**Protein abundance in human A375 melanoma cells under DMSO vehicle treatment (1 to 375 of 3379)**

A375 is a widely used human melanoma cell line. Here the cells were cultured in serum-supplemented RPMI and given only the DMSO vehicle for 20 hours. They form the reference group in a study of how the eIF4A inhibitor rocaglamide A and the MEK inhibitor PD184352 reshape the proteome. Whole-cell SDS lysates were digested with trypsin and measured by label-free LC-MS/MS.

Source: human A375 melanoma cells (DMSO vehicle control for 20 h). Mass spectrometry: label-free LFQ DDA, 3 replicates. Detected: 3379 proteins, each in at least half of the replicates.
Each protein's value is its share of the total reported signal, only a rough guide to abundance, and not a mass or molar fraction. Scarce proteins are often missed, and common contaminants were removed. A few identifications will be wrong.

| Gene name | Abundance (%) |
| --- | --- |
| ACTG1 | 4 |
| H4C1 | 2.5 |
| H3C15 | 1.8 |
| H2BC4/H2BC12/H2BC14/… | 1.7 |
| VIM | 1.6 |
| PLEC | 1.4 |
| H2AX/H2AC1 | 1.3 |
| HSP90AB1 | 1.3 |
| EEF1A1/EEF1A1P5 | 1.2 |
| AHNAK | 1.2 |
| HSPA8 | 0.93 |
| PKM | 0.9 |
| LMNA | 0.89 |
| ANXA2 | 0.77 |
| ACTN4 | 0.74 |
| ENO1 | 0.71 |
| FLNA | 0.65 |
| TUBA1B/TUBA4A | 0.63 |
| LDHA | 0.6 |
| TUBB4B | 0.56 |
| PRKDC | 0.56 |
| HSP90B1 | 0.52 |
| NPM1 | 0.52 |
| EEF2 | 0.51 |
| FLNB | 0.48 |
| H1-3 | 0.47 |
| ANXA1 | 0.46 |
| S100A6 | 0.43 |
| EIF4A1 | 0.43 |
| HSP90AA1 | 0.43 |
| CLTC | 0.42 |
| NCL | 0.41 |
| HSPA5 | 0.41 |
| MYH9 | 0.37 |
| RPS4X | 0.37 |
| GAPDH | 0.36 |
| LDHB | 0.34 |
| ATP5F1B | 0.33 |
| CALR | 0.33 |
| HNRNPU | 0.32 |
| RPL4 | 0.31 |
| HNRNPK | 0.3 |
| PPIA | 0.3 |
| TKT | 0.3 |
| VCP | 0.3 |
| DHX9 | 0.29 |
| SLC25A6 | 0.29 |
| HSPD1 | 0.29 |
| MDH2 | 0.29 |
| RPL6 | 0.29 |
| ATP5F1A | 0.28 |
| PGK1 | 0.28 |
| GANAB | 0.26 |
| SFPQ | 0.26 |
| H2BC21/H2BC11/H2BC3 | 0.26 |
| PRDX1 | 0.26 |
| MSN | 0.24 |
| EEF1G | 0.24 |
| RPSA | 0.24 |
| TUBB | 0.24 |
| RPS2 | 0.23 |
| RPS27A/UBA52/UBB/… | 0.23 |
| RPS3 | 0.23 |
| SLC3A2 | 0.22 |
| HNRNPC | 0.22 |
| HSPA9 | 0.22 |
| P4HB | 0.22 |
| CCT8 | 0.22 |
| YWHAZ | 0.22 |
| FASN | 0.22 |
| PRKCSH | 0.22 |
| TPI1 | 0.22 |
| CANX | 0.22 |
| HNRNPM | 0.22 |
| ANXA5 | 0.21 |
| RPLP0/RPLP0P6 | 0.21 |
| XRCC6 | 0.21 |
| PRDX6 | 0.21 |
| PYGB | 0.21 |
| SPTAN1 | 0.21 |
| ALDOA | 0.21 |
| RPL7 | 0.21 |
| RPS3A | 0.21 |
| ILF3 | 0.2 |
| PDIA3 | 0.2 |
| RPL13 | 0.2 |
| TUFM | 0.2 |
| SYNCRIP | 0.19 |
| PPIB | 0.19 |
| HNRNPA2B1 | 0.19 |
| IQGAP1 | 0.19 |
| UBA1 | 0.19 |
| DDX5 | 0.18 |
| RPS9 | 0.18 |
| RPS8 | 0.18 |
| RPS18 | 0.17 |
| PARP1 | 0.17 |
| HSPA1B/HSPA1A | 0.17 |
| CCT5 | 0.17 |
| PRPF8 | 0.17 |
| XRCC5 | 0.17 |
| DDX21 | 0.17 |
| TLN1 | 0.17 |
| RPL7A | 0.17 |
| YWHAE | 0.17 |
| SPTBN1 | 0.16 |
| RACK1 | 0.16 |
| EPRS1 | 0.16 |
| CCT2 | 0.16 |
| RPL3 | 0.16 |
| CCT4 | 0.16 |
| LRPPRC | 0.16 |
| ANPEP | 0.16 |
| RPL14 | 0.16 |
| CCT3 | 0.16 |
| MATR3 | 0.15 |
| LMNB1 | 0.15 |
| HNRNPD | 0.15 |
| IMPDH2 | 0.15 |
| GPI | 0.15 |
| RPS11 | 0.15 |
| MYOF | 0.15 |
| RPL5 | 0.15 |
| RPS13 | 0.15 |
| PABPC1 | 0.15 |
| RPL10A | 0.14 |
| KPNB1 | 0.14 |
| PA2G4 | 0.14 |
| RPS16 | 0.14 |
| CFL1 | 0.14 |
| SNRNP200 | 0.14 |
| PHB2 | 0.14 |
| RPL23A | 0.14 |
| PTBP1 | 0.14 |
| TPM4 | 0.14 |
| CCT7 | 0.14 |
| CALM3/CALM2/CALM1 | 0.14 |
| RPS6 | 0.14 |
| DDX39B | 0.14 |
| TCP1 | 0.14 |
| ACTN1 | 0.14 |
| H1-5 | 0.13 |
| RPS19 | 0.13 |
| HSPA4 | 0.13 |
| H3-7 | 0.13 |
| PLOD2 | 0.13 |
| DDX3X/DDX3Y | 0.13 |
| PFN1 | 0.13 |
| HNRNPR | 0.13 |
| HNRNPA1 | 0.13 |
| MAGEA4 | 0.13 |
| PDIA6 | 0.13 |
| HNRNPH1 | 0.13 |
| RPL17 | 0.12 |
| NONO | 0.12 |
| DYNC1H1 | 0.12 |
| PGAM1 | 0.12 |
| TRIM28 | 0.12 |
| EIF5A/EIF5AL1/EIF5A2 | 0.12 |
| NME1 | 0.12 |
| SND1 | 0.12 |
| CCT6A | 0.12 |
| NUMA1 | 0.12 |
| PHB1 | 0.12 |
| RPL13A | 0.12 |
| RPL27 | 0.12 |
| RPL10 | 0.12 |
| GOT2 | 0.11 |
| HYOU1 | 0.11 |
| HNRNPL | 0.11 |
| ATP1A1 | 0.11 |
| IMMT | 0.11 |
| VCL | 0.11 |
| SUPT16H | 0.11 |
| TMEM63A | 0.11 |
| RPL11 | 0.11 |
| HSPA6 | 0.11 |
| RPL15 | 0.11 |
| SHMT2 | 0.11 |
| ATP2A2 | 0.11 |
| PAICS | 0.11 |
| RAN | 0.11 |
| ILF2 | 0.11 |
| HSPH1 | 0.11 |
| NAP1L1 | 0.11 |
| NOL11 | 0.11 |
| PHGDH | 0.1 |
| GDI2 | 0.1 |
| CAP1 | 0.1 |
| IARS1 | 0.1 |
| EIF3A | 0.1 |
| SF3B3 | 0.1 |
| RPL18 | 0.1 |
| RPS7 | 0.099 |
| RPS14 | 0.099 |
| CD44 | 0.098 |
| RPN1 | 0.097 |
| RPS20 | 0.097 |
| CS | 0.097 |
| ALDH1A3 | 0.096 |
| SET | 0.095 |
| GARS1 | 0.095 |
| PDIA4 | 0.095 |
| AARS1 | 0.094 |
| RPS25 | 0.094 |
| EFTUD2 | 0.093 |
| HNRNPUL2 | 0.093 |
| ACADVL | 0.093 |
| NARS1 | 0.093 |
| RPL36 | 0.093 |
| YWHAQ | 0.093 |
| MYBBP1A | 0.093 |
| STIP1 | 0.092 |
| CAND1 | 0.092 |
| TARS1 | 0.092 |
| iRT-fusion-cRAP | 0.091 |
| SLC25A5 | 0.091 |
| RPL21 | 0.09 |
| RPL26 | 0.09 |
| FSCN1 | 0.09 |
| RARS1 | 0.09 |
| SF3B1 | 0.09 |
| TAGLN2 | 0.089 |
| TGM2 | 0.089 |
| XPO1 | 0.089 |
| TUBB8/TUBB8B | 0.088 |
| ACLY | 0.087 |
| RPS5 | 0.087 |
| RPL32 | 0.087 |
| RPL27A | 0.086 |
| RPS15A | 0.085 |
| H2AZ2/H2AZ1 | 0.085 |
| TOP1 | 0.084 |
| RUVBL2 | 0.084 |
| DHX15 | 0.084 |
| G3BP1 | 0.084 |
| PPP2R1A | 0.084 |
| TPM3 | 0.083 |
| SF3B2 | 0.083 |
| ARHGDIA | 0.083 |
| PCNA | 0.082 |
| SERBP1 | 0.081 |
| CACYBP | 0.081 |
| YARS1 | 0.081 |
| RUVBL1 | 0.08 |
| MACROH2A1 | 0.08 |
| SLC25A3 | 0.08 |
| RPL9 | 0.079 |
| COPA | 0.078 |
| RPL12 | 0.078 |
| ARF1 | 0.078 |
| KHDRBS1 | 0.078 |
| CKAP4 | 0.078 |
| RSL1D1 | 0.077 |
| YWHAB | 0.077 |
| CHD4 | 0.077 |
| PCBP2 | 0.077 |
| CAVIN1 | 0.076 |
| PFKP | 0.075 |
| RPL22 | 0.075 |
| RRP12 | 0.075 |
| KARS1 | 0.075 |
| MYO1C | 0.075 |
| TSNAX | 0.075 |
| MYL6 | 0.075 |
| LARS1 | 0.074 |
| PSMD11 | 0.074 |
| ANXA6 | 0.074 |
| PSMD2 | 0.073 |
| RPL23 | 0.073 |
| RAB7A | 0.073 |
| RPL8 | 0.073 |
| EEF1D | 0.072 |
| EIF3C/EIF3CL | 0.072 |
| GLUD1 | 0.072 |
| EIF2S3/EIF2S3B | 0.072 |
| KTN1 | 0.072 |
| HADHA | 0.072 |
| C1QBP | 0.071 |
| DDB1 | 0.071 |
| RPL19 | 0.071 |
| EPHA2 | 0.071 |
| EIF3B | 0.071 |
| CLIC1 | 0.071 |
| CALU | 0.071 |
| LONP1 | 0.07 |
| RBBP7 | 0.07 |
| CAD | 0.07 |
| EIF4G1 | 0.07 |
| RPL30 | 0.07 |
| NOP56 | 0.07 |
| NME2/NME2P1 | 0.069 |
| RPL35A | 0.068 |
| IPO5 | 0.068 |
| TRAP1 | 0.068 |
| RPLP1 | 0.068 |
| FBL | 0.068 |
| HMGB1/HMGB1P1 | 0.068 |
| ATIC | 0.068 |
| PSMA7 | 0.067 |
| NOP58 | 0.067 |
| GCN1 | 0.067 |
| HDGF | 0.067 |
| DARS1 | 0.065 |
| RAB1A | 0.065 |
| SF3A1 | 0.065 |
| WDR1 | 0.065 |
| PRMT1 | 0.065 |
| RPL28 | 0.065 |
| RPS10/RPS10P5 | 0.065 |
| AHCY | 0.065 |
| HNRNPUL1 | 0.064 |
| RPS17 | 0.064 |
| PSAT1 | 0.063 |
| SRSF3 | 0.063 |
| HSPE1 | 0.063 |
| QARS1 | 0.062 |
| RPN2 | 0.062 |
| PSMD3 | 0.062 |
| SSRP1 | 0.061 |
| SNRPD3 | 0.061 |
| FKBP4 | 0.061 |
| RBMX | 0.061 |
| SNRPD1 | 0.061 |
| KHSRP | 0.061 |
| TXN | 0.06 |
| YWHAG | 0.06 |
| CTNNA1 | 0.06 |
| EZR | 0.06 |
| GSTP1 | 0.06 |
| NASP | 0.059 |
| CAV1 | 0.059 |
| PDCD6IP | 0.059 |
| LRRC59 | 0.059 |
| BCAP31 | 0.058 |
| MTHFD1 | 0.058 |
| LGALS1 | 0.058 |
| PSMC2 | 0.058 |
| CAPN2 | 0.057 |
| PUF60 | 0.057 |
| TNPO1 | 0.057 |
| EIF4A3 | 0.056 |
| ESYT1 | 0.056 |
| PSMA1 | 0.056 |
| EIF3L | 0.056 |
| NACA | 0.055 |
| PSMB1 | 0.055 |
| SNRNP70 | 0.054 |
| RPS24 | 0.054 |
| HNRNPF | 0.054 |
| TOMM70 | 0.052 |
| SRSF1 | 0.052 |
| CDC37 | 0.052 |
| DPYSL2 | 0.052 |
| RPS26/RPS26P11 | 0.052 |
| AKAP12 | 0.052 |
| DIAPH1 | 0.051 |
| MAP4 | 0.051 |
| CLIC4 | 0.051 |
| COPB1 | 0.051 |
| PSMA5 | 0.051 |
| PPP1CA | 0.051 |
| PSMD1 | 0.051 |
| RPS23 | 0.051 |
| VARS1 | 0.051 |
| PCBP1 | 0.05 |
| RPS29 | 0.05 |
| EIF6 | 0.05 |
| AP2B1 | 0.05 |
| RPLP2 | 0.05 |
| SNRPD2 | 0.05 |
| MCM6 | 0.05 |
| ACTR3 | 0.049 |
| NUDC | 0.049 |
| FEN1 | 0.049 |

The most abundant proteins are cytoskeletal and structural: actin, vimentin, plectin, AHNAK, filamins and alpha-actinin-4. Core histones, HSP90 and HSP70 chaperones, and glycolytic enzymes also rank high. The eIF4A1 helicase, the target of rocaglamide A, is among the more abundant proteins in these cells.